**USP19 – Ubiquitin carboxyl-terminal hydrolase 19, Homo sapiens (entries 1 to 224 of 449)**

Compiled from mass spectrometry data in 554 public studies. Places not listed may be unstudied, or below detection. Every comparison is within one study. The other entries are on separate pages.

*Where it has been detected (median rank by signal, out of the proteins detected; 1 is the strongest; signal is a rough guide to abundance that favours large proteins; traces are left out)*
  HEK293T cells (Homo sapiens with Severe acute respiratory syndrome coronavirus 2)	rank 220 of 5200 (1 study)
  bronchoalveolar lavage fluid (Homo sapiens with Severe acute respiratory syndrome coronavirus 2)	rank 100 of 720 (1 study)
  cardiac organoids	rank 410 of 6600 (1 study)
  RC-K8 cells	rank 780 of 7800 (1 study)
  sonicate fluid	rank 540 of 2700 (1 study)
  LM2 cells	rank 1100 of 7400 (1 study)
  1321N1 cells	rank 1500 of 11000 (1 study)
  JJN-3 cells	rank 1500 of 8400 (1 study)
  HFFF-TERT fibroblasts (Homo sapiens with human cytomegalovirus)	rank 1200 of 5800 (1 study)
  OCI-Ly1 cells	rank 1500 of 7900 (1 study)
  NCI-H929 cells	rank 1600 of 8500 (1 study)
  cultured breast cell line	rank 1400 of 6900 (1 study)
  D283 Med cells	rank 1800 of 9600 (1 study)
  MDA-MB-231-LM2 cells	rank 1400 of 5600 (1 study)
  left ventricle	rank 1600 of 6200 (3 studies, 1400 to 3500)
  OVCAR-8 cells	rank 1800 of 6600 (1 study)
  LN-229 cells	rank 1200 of 2900 (1 study)
  HT-1080 cells	rank 2100 of 8200 (3 studies, 1800 to 2700)
  HCCLM3 cells	rank 1800 of 5800 (1 study)
  LS180 cells	rank 2500 of 11000 (1 study)
  HL-60 cells	rank 1800 of 5800 (2 studies, 900 to 2700)
  SK-MEL-28 cells	rank 2500 of 11000 (1 study)
  KBM-7 cells	rank 2100 of 7500 (1 study)
  NCI-H1568 cells	rank 2000 of 7200 (1 study)
  K029A cells	rank 2000 of 6600 (1 study)
  cultured cancer cells	rank 2200 of 8300 (1 study)
  TEX cells	rank 2000 of 6800 (1 study)
  melanoma cells	rank 2200 of 7400 (1 study)
  NALM-6 cells	rank 2400 of 8100 (1 study)
  HFFF-TERT fibroblasts (Homo sapiens with Human betaherpesvirus 5)	rank 2300 of 7000 (2 studies, 2100 to 2600)
  foreskin fibroblasts	rank 2600 of 9000 (1 study)
  fibroblasts (Homo sapiens with human cytomegalovirus)	rank 2300 of 6600 (1 study)
  LM3 cells	rank 2100 of 5300 (1 study)
  WM-266-4 cells	rank 1400 of 2500 (1 study)
  PSN1 cells	rank 2700 of 8900 (1 study)
  A549 cells (Homo sapiens with Simian adenovirus Y25 with Severe acute respiratory syndrome coronavirus 2)	rank 2300 of 6400 (1 study)
  renal proximal tubular epithelial cells	rank 2500 of 7500 (1 study)
  SIG-M5 cells	rank 2200 of 5800 (1 study)
  urothelial cells (Homo sapiens with BK polyomavirus)	rank 2600 of 7500 (1 study)
  renal proximal tubular epithelial cells (Homo sapiens with BK polyomavirus)	rank 2600 of 7500 (1 study)
  HCT116 cells	rank 2300 of 6000 (25 studies, middle half 1900 to 2900)
  urothelial cells	rank 2600 of 7500 (1 study)
  U2OS cells	rank 2500 of 6700 (11 studies, middle half 2000 to 2900)
  iPSC-derived neurons	rank 2700 of 8100 (3 studies, 2600 to 4600)
  OCI-AML3 cells	rank 2400 of 6000 (1 study)
  OCI-AML2 cells	rank 2400 of 6100 (1 study)
  A1847 cells	rank 2000 of 4400 (1 study)
  Hs 578T cells	rank 2300 of 5600 (2 studies, 1300 to 3300)
  Mono-Mac-6 cells	rank 2400 of 6000 (1 study)
  glioma stem cells	rank 2600 of 7000 (1 study)
  T-ALL cells	rank 2700 of 7500 (1 study)
  NCI-H838 cells	rank 1700 of 3100 (1 study)
  prostate tumor orthograft (Homo sapiens with Mus musculus)	rank 1700 of 3000 (1 study)
  PL-21 cells	rank 2400 of 5700 (1 study)
  MM6 cells	rank 2400 of 5900 (1 study)
  lymphoma cell lines	rank 3000 of 9100 (1 study)
  NB1 cells	rank 2800 of 8300 (2 studies, 2400 to 3300)
  SNU-C5 cells (Homo sapiens with Escherichia coli)	rank 3000 of 9100 (1 study)
  A2780 cells	rank 2700 of 7300 (3 studies, 1500 to 4100)
  hESC-derived organoids	rank 2700 of 7200 (1 study)
  giant cell tumor of bone cells	rank 2700 of 7000 (1 study)
  medulloblastoma tumor	rank 2900 of 8300 (1 study)
  OE33 cells	rank 2400 of 5500 (1 study)
  PLB-985 cells	rank 2500 of 5900 (1 study)
  MDA-MB-231 cells	rank 2400 of 5800 (20 studies, middle half 2100 to 2800)
  SCC13 cells	rank 2100 of 4400 (1 study)
  SNU-C5 cells	rank 2900 of 8000 (1 study)
  ML-2 cells	rank 2400 of 5800 (1 study)
  medulloblastoma	rank 2800 of 7700 (2 studies, 2800 to 2900)
  A375 cells	rank 2500 of 6000 (12 studies, middle half 2200 to 3000)
  induced pluripotent stem cells	rank 2900 of 7800 (13 studies, middle half 2200 to 4000)
  NB4 cells	rank 2500 of 6000 (1 study)
  SUM159PT cells	rank 2500 of 6000 (4 studies, 2100 to 3200)
  NIH:OVCAR-3 cells	rank 2300 of 4900 (1 study)
  RS4;11 cells	rank 2500 of 5800 (1 study)
  SNU-423 cells	rank 2700 of 6600 (1 study)
  SW480 cells	rank 3000 of 7900 (5 studies, 2700 to 4000)
  HEK293T cells	rank 2600 of 6000 (34 studies, middle half 2000 to 2900)
  KG-1 cells	rank 2600 of 6000 (1 study)
  U937 cells	rank 2600 of 6100 (4 studies, 2300 to 3000)
  embryonic stem cells	rank 3000 of 8100 (4 studies, 2000 to 4800)
  H1299 cells	rank 2900 of 7500 (2 studies, 2300 to 3500)
  OCI-AML5 cells	rank 2600 of 5900 (1 study)
  SK-MEL-2 cells	rank 2700 of 6600 (1 study)
  SW1463 cells	rank 3100 of 8600 (1 study)
  cervical squamous cell carcinoma cells	rank 2700 of 6300 (1 study)
  THP-1 cells	rank 2600 of 6000 (11 studies, middle half 2400 to 3100)
  IGROV1 cells	rank 2500 of 5200 (1 study)
  colon cancer cells	rank 2700 of 6100 (1 study)
  SKM-1 cells	rank 2700 of 6000 (1 study)
  SaOS-2 cells	rank 2900 of 7000 (1 study)
  CD34+ hematopoietic stem/progenitor cells	rank 2900 of 7000 (1 study)
  EOL-1 cells	rank 2700 of 5900 (1 study)
  MOLM-13 cells	rank 3000 of 7600 (2 studies, 2900 to 3200)
  VL-17A cells	rank 2700 of 6100 (1 study)
  kidney tubular epithelial cells	rank 3300 of 9200 (1 study)
  pancreatic cancer cells	rank 2900 of 7000 (2 studies, 2600 to 3200)
  iPSC-derived neural cells	rank 3200 of 8300 (1 study)
  monocytes	rank 2200 of 3900 (1 study)
  skeletal muscle fibers	rank 2000 of 3200 (1 study)
  cortical organoids	rank 2700 of 6100 (1 study)
  293T cells	rank 3100 of 7600 (1 study)
  mammary epithelial and breast cancer cell lines	rank 2300 of 4300 (1 study)
  293T cells (Homo sapiens with Severe acute respiratory syndrome coronavirus 2)	rank 3100 of 7600 (1 study)
  U1 cells (Homo sapiens with Human immunodeficiency virus 1)	rank 2800 of 6400 (1 study)
  bone marrow plasma cells	rank 2800 of 5900 (1 study)
  Hep3B2.1-7 cells	rank 2900 of 6600 (1 study)
  iPS cells	rank 3000 of 7100 (2 studies, 2900 to 3200)
  HAP1 cells	rank 3000 of 7100 (10 studies, middle half 2800 to 3200)
  MV4-11 cells	rank 3000 of 7000 (4 studies, 2600 to 3300)
  Huh7 cells (Homo sapiens with MERS coronavirus)	rank 3000 of 6900 (1 study)
  dermal microvascular endothelial cells	rank 3000 of 6700 (2 studies, 2500 to 3500)
  cultured adipocytes	rank 2800 of 6000 (1 study)
  Huh7 cells (Homo sapiens with SARS coronavirus)	rank 2900 of 6500 (1 study)
  BT-474 cells	rank 2700 of 5600 (3 studies, 2100 to 3400)
  MCF7 and T47D cells	rank 3100 of 7400 (1 study)
  A549-ACE2 cells	rank 2800 of 5700 (2 studies, 2100 to 3500)
  fibroblasts (Homo sapiens with Human betaherpesvirus 5)	rank 3000 of 6900 (1 study)
  ES-2 cells	rank 2600 of 4800 (1 study)
  SD-1 cells	rank 2800 of 5700 (1 study)
  Huh7 cells (Homo sapiens with Severe acute respiratory syndrome coronavirus 2)	rank 3200 of 7600 (1 study)
  HEL92.1.7 cells	rank 2800 of 5800 (1 study)
  SH-SY5Y cells	rank 3200 of 7500 (11 studies, middle half 2800 to 4100)
  mesenchymal stem cells	rank 3100 of 6900 (2 studies, 2800 to 3400)
  organotypic epidermis	rank 3000 of 6700 (1 study)
  SW620 cells	rank 3100 of 6800 (3 studies, 2300 to 4400)
  ME-1 cells	rank 2800 of 5800 (1 study)
  BT-20 cells	rank 3400 of 8100 (1 study)
  THP-1 cells (Homo sapiens with Semliki Forest virus)	rank 2600 of 4900 (1 study)
  MD55A3 cells	rank 3300 of 7700 (1 study)
  HEK293 cells	rank 3100 of 7000 (32 studies, middle half 2500 to 4000)
  bladder cancer cell lines	rank 2600 of 4900 (1 study)
  lentoid bodies	rank 3500 of 8700 (1 study)
  MDA-MB-468 cells	rank 3000 of 6200 (4 studies, 2100 to 4300)
  HaCaT cells (Homo sapiens with Human alphaherpesvirus 1)	rank 3100 of 6600 (1 study)
  LNCaP cells	rank 3000 of 6300 (4 studies, 2700 to 3900)
  KG-1a cells	rank 2900 of 6000 (1 study)
  T cells	rank 2500 of 4400 (1 study)
  GP2d cells	rank 3000 of 6200 (1 study)
  LNCaP AI cells	rank 3100 of 6700 (1 study)
  MM.1S cells	rank 3000 of 6400 (4 studies, 2800 to 3500)
  U-87 MG cells	rank 3400 of 7900 (2 studies, 3100 to 3700)
  SK-BR-3 cells	rank 2900 of 5700 (2 studies, 2100 to 3600)
  PC-3 cells	rank 3100 of 6600 (8 studies, middle half 2500 to 3500)
  ARPE-19 cells	rank 3500 of 8300 (1 study)
  Huh7 cells	rank 3300 of 7500 (8 studies, middle half 3100 to 4100)
  prefrontal cortex	rank 3500 of 8500 (1 study)
  liver	rank 2800 of 5300 (5 studies, 900 to 3100)
  induced neurons	rank 3400 of 7600 (3 studies, 3300 to 4900)
  143B cells	rank 2600 of 4500 (1 study)
  DLD-1 cells	rank 3400 of 7800 (4 studies, 2500 to 3600)
  GSC456 glioblastoma stem cells	rank 3200 of 7000 (1 study)
  HEL cells	rank 2900 of 5500 (1 study)
  OVSAHO cells	rank 2800 of 5000 (1 study)
  CaOV3 cells	rank 2800 of 5000 (1 study)
  T24 cells	rank 3500 of 7700 (2 studies, 3300 to 3600)
  OECM-1 cells	rank 3200 of 6700 (1 study)
  Kasumi-1 cells	rank 2800 of 5000 (2 studies, 2700 to 2900)
  VCaP cells	rank 3100 of 6300 (2 studies, 3000 to 3300)
  Flp-In T-REx 293 cells	rank 3600 of 8300 (1 study)
  UM-UC-3 cells	rank 2800 of 5200 (1 study)
  SK-OV-3 cells	rank 2800 of 4900 (1 study)
  trophectoderm-like cells	rank 3700 of 8600 (1 study)
  RKO cells	rank 3200 of 6500 (6 studies, 1900 to 3700)
  LUHMES cells	rank 2700 of 4700 (2 studies, 2100 to 3400)
  glioblastoma cells	rank 3400 of 7200 (3 studies, 2200 to 5500)
  RPE-1 cells	rank 2700 of 4600 (1 study)
  mesangial cells	rank 3300 of 6800 (1 study)
  HaCaT cells	rank 3700 of 8400 (3 studies, 2900 to 4300)
  T47D cells	rank 3100 of 5700 (4 studies, 2200 to 3900)
  THP-1 macrophages	rank 3000 of 5500 (5 studies, 1800 to 3500)
  Merkel cell carcinoma xenograft tumor (Homo sapiens with Mus musculus)	rank 4200 of 11000 (1 study)
  KURAMOCHI cells	rank 2900 of 5100 (1 study)
  GAMG cells	rank 3400 of 7000 (2 studies, 2600 to 4200)
  luminal progenitor cells	rank 3100 of 5800 (1 study)
  JeKo-1 cells	rank 3000 of 5500 (1 study)
  pancreatic stellate cells	rank 2700 of 4200 (1 study)
  iPSC-derived neuronal cells	rank 3600 of 7600 (1 study)
  Flp-In 293 cells	rank 3600 of 7700 (1 study)
  MEL202 R625G-DEG cells	rank 3600 of 7900 (1 study)
  NCI-H660 cells	rank 4000 of 9500 (1 study)
  LS1034 cells	rank 3600 of 7900 (1 study)
  NT2-D1 cells	rank 2900 of 4800 (1 study)
  iPSC-derived microglia	rank 3400 of 6700 (2 studies, 2600 to 4100)
  low-grade serous ovarian carcinoma cell lines	rank 3000 of 5500 (1 study)
  ovarian tumor	rank 3700 of 8100 (2 studies, 3700 to 3800)
  HT-29 cells	rank 3800 of 8300 (4 studies, 2200 to 4200)
  OVCAR-3 cells	rank 3900 of 8700 (2 studies, 2800 to 4900)
  QBI-293 cells	rank 3500 of 7000 (1 study)
  MelJuSo cells	rank 3400 of 6700 (1 study)
  MRC-5 cells	rank 3200 of 5900 (1 study)
  THP-1 macrophages (Homo sapiens with Vaccinia virus)	rank 3600 of 7200 (1 study)
  MOLT-4 cells	rank 3100 of 5600 (2 studies, 2200 to 4000)
  MRC-5 cells (Homo sapiens with Simian adenovirus Y25 with Severe acute respiratory syndrome coronavirus 2)	rank 3200 of 5900 (1 study)
  MNT-1 cells	rank 3200 of 5800 (2 studies, 2000 to 4400)
  T-REx-293 cells	rank 3600 of 7100 (2 studies, 2700 to 4400)
  U251 cells	rank 3500 of 6600 (2 studies, 3100 to 3800)
  blood platelets	rank 2700 of 4100 (1 study)
  A375R cells	rank 3200 of 5600 (1 study)
  heart left ventricle	rank 3500 of 6800 (2 studies, 2500 to 4500)
  LS174T cells	rank 3300 of 6000 (1 study)
  22Rv1 cells	rank 3300 of 6000 (5 studies, 2400 to 3600)
  451Lu cells	rank 2700 of 4000 (1 study)
  SK-N-SH cells (Homo sapiens with Severe acute respiratory syndrome coronavirus 2)	rank 2900 of 4600 (1 study)
  AML cells	rank 3200 of 5700 (3 studies, 2700 to 3400)
  K562 cells	rank 3600 of 6900 (13 studies, middle half 2800 to 4100)
  Jurkat cells	rank 3700 of 7100 (10 studies, middle half 3300 to 4000)
  naive pluripotent stem cells	rank 2800 of 4300 (1 study)
  memory T cells	rank 3200 of 5500 (1 study)
  fibroblasts	rank 3600 of 7000 (2 studies, 3500 to 3800)
  TIG-3 cells	rank 3600 of 6700 (1 study)
  iPSC-derived myoblasts	rank 3300 of 5700 (1 study)
  DU145 cells	rank 3400 of 6000 (1 study)
  colon goblet cells	rank 3600 of 6800 (1 study)
  iPSC-derived macrophages	rank 3700 of 7200 (2 studies, 3200 to 4300)
  HepG2 cells	rank 3900 of 7800 (12 studies, middle half 3500 to 4600)
  BT-549 cells	rank 3700 of 7000 (3 studies, 2100 to 4000)
  Caco-2 cells	rank 3700 of 7100 (2 studies, 3400 to 4000)
  MCF10A cells	rank 3800 of 7300 (4 studies, 2100 to 3900)
  brain	rank 3500 of 6300 (1 study)
  cancer cell lines	rank 3800 of 7300 (1 study)
  white matter	rank 3700 of 6900 (1 study)
  KM12C cells	rank 3700 of 6800 (1 study)
  SET-2 cells	rank 3400 of 5900 (1 study)